Saccharomyces cerevisiae RPL30 (Large ribosomal subunit protein eL30) [P14120]

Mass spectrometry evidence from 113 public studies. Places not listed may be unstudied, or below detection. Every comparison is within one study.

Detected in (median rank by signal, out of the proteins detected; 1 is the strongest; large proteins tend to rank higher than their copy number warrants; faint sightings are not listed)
cultured cells; #180 of 2800 (95 studies, middle half 110 to 310)
meiotic cells; #350 of 2600 (1 study)
colonies; #470 of 2500 (1 study)
yeast bread (Triticum aestivum with Saccharomyces cerevisiae); #690 of 1400 (1 study)

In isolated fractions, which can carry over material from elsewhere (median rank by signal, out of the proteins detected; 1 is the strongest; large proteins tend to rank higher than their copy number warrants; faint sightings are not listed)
cultured cells, polysome fraction F3; #15 of 840 (1 study)
cultured cells, polysome fraction F4; #19 of 810 (1 study)
cultured cells, insoluble fraction; #46 of 3000 (2 studies, 41 to 51)
cultured cells, heavy polysome fraction F5; #24 of 680 (1 study)
cultured cells, polysome fraction F2 (disomes); #29 of 920 (1 study)
cultured cells, crude membranes; #61 of 3500 (1 study)
cultured cells, monosome fraction F1; #35 of 1000 (1 study)
cultured cells, 12,000 g pellet; #70 of 3600 (1 study)
cultured cells, 24,000 g pellet; #71 of 3400 (1 study)
cultured cells, 78,000 g pellet; #68 of 2800 (1 study)
cultured cells, 6,000 g pellet; #82 of 4000 (1 study)
cultured cells, 1,000 g pellet; #94 of 3900 (1 study)
cultured cells, ribosomes; #74 of 1900 (1 study)
cultured cells, 3,000 g pellet; #110 of 3900 (1 study)
cultured cells, cytosol; #93 of 2600 (1 study)
cultured cells, soluble fraction; #94 of 2200 (4 studies, 33 to 150)
cultured cells, pellet fraction (high molecular weight complexes); #79 of 830 (1 study)
cultured cells, mitochondria; #160 of 3000 (3 studies, 150 to 400)
cultured cells, size-exclusion fraction 5 (high molecular weight); #73 of 610 (1 study)
cultured cells, size-exclusion fraction 6 (high molecular weight); #73 of 580 (1 study)
cultured cells, nucleus; #190 of 3300 (1 study)
cultured cells, carbonate-washed membranes; #240 of 2900 (1 study)
cultured cells, chromatin; #760 of 4300 (2 studies, 190 to 1300)

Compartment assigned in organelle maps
ribosome; yeast cells

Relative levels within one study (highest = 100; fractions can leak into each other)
fractions of cultured cells: crude membranes 100, carbonate-washed membranes 48, whole 36, ER membranes, Rtn1 immunoisolation 12
fractions of cultured cells: 78,000 g pellet 100, 24,000 g pellet 44, cytosol 33, 12,000 g pellet 26, down to 6,000 g pellet 19

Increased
42 °C for 30 min vs 25 °C, in Saccharomyces cerevisiae cultures (total lysate): 2.6× (n=3)
nitrogen limitation (C/N 50) vs carbon limitation, in Saccharomyces cerevisiae chemostat cultures at dilution rate 0.2 per hour: 1.7× (n=2)
0.45 mM H2O2 (15 min) vs untreated, monosome fraction, in sucrose gradient fractions of formaldehyde-crosslinked cytoplasmic extracts from Saccharomyces cerevisiae BY4741 cells: 4.8× (n=4)
10 mM 3-AT (15 min) vs untreated, monosome fraction, in sucrose gradient fractions of formaldehyde-crosslinked cytoplasmic extracts from Saccharomyces cerevisiae BY4741 cells: 6.8× (n=4)
2 h recovery vs YPE growth, wild type, in Saccharomyces cerevisiae cells: 1.8× (n=3)
atg13 pho81 double deletion vs wild type, both under nitrogen starvation, in Saccharomyces cerevisiae W303-derived yeast cells: 1.5× (n=3)
FAS2 promoter and 5' UTR swap vs wild type, in baker's yeast cells: 1.7× (n=4)

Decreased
tunicamycin (4 h) vs untreated, in wild-type Saccharomyces cerevisiae cells grown in SCD medium: 2× (n=4)
rpn4 deletion vs wild type, both untreated, in wild-type Saccharomyces cerevisiae cells grown in SCD medium: 1.5× (n=4)
37 °C for 30 min then recovery at 25 °C vs 25 °C, in soluble fraction of Saccharomyces cerevisiae cultures: 1.8× (n=3)
42 °C for 30 min then recovery at 25 °C vs 25 °C, in soluble fraction of Saccharomyces cerevisiae cultures: 1.6× (n=3)
42 °C for 60 min vs 25 °C, wild type, in Saccharomyces cerevisiae cells: 1.9× (n=3)
42 °C for 60 min vs 25 °C, Hsf1-depleted Msn2/4-deleted cells, in Saccharomyces cerevisiae cells: 2.4× (n=3)
37 °C for 60 min vs 25 °C, Hsf1-depleted Msn2/4-deleted cells, in Saccharomyces cerevisiae cells: 1.5× (n=3)
Hsf1 depletion with Msn2/Msn4 deletion vs wild type, at 37 °C for 60 min, in Saccharomyces cerevisiae cells: 1.7× (n=3)
8 mM DTT (2 h) vs untreated, in whole-cell homogenate of Saccharomyces cerevisiae (strain SSY122) cells grown in SCD medium: 1.9× (n=3)
ethanol vs glucose as carbon source, wild type, in Saccharomyces cerevisiae cells: 1.7× (n=4)

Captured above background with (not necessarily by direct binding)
Nhp2-myc pull-down vs control pull-down, in anti-myc immunoprecipitates from Saccharomyces cerevisiae cells: 2.7× (n=3)
wild-type uS5-FTP pull-down vs FTP alone, in FTP affinity purifications from Saccharomyces cerevisiae cells: 3.9× (n=4)
Myc-tagged wild-type Stm1 pull-down vs control pull-down, in anti-Myc pull-downs from Saccharomyces cerevisiae cells: 5.4× (n=3)
Myc-tagged N-terminal deletion Stm1 pull-down vs control pull-down, in anti-Myc pull-downs from Saccharomyces cerevisiae cells: 3.7× (n=3)
Stm1 pull-down vs GFP control pull-down, in anti-c-Myc pull-downs from Saccharomyces cerevisiae cells treated with cycloheximide: quantified only in Stm1 full-length (n=3)
Stm1 deltaIDR pull-down vs GFP control pull-down, in anti-c-Myc pull-downs from Saccharomyces cerevisiae cells treated with cycloheximide: quantified only in Stm1 deltaIDR (n=3)
Prp43-TAP pull-down vs untagged control pull-down, in TAP pull-downs from Saccharomyces cerevisiae BY4741 cells grown in YPD: 6.2× (n=4)

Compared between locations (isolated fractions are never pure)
Elo3-isolated ER membranes vs whole cell lysate, in Saccharomyces cerevisiae cells expressing Elo3 bait grown in SCD complete medium: 11× lower (n=3)
Rtn1-isolated ER membranes vs whole cell lysate, in Saccharomyces cerevisiae cells expressing Rtn1 bait grown in SCD complete medium: 7.3× lower (n=3)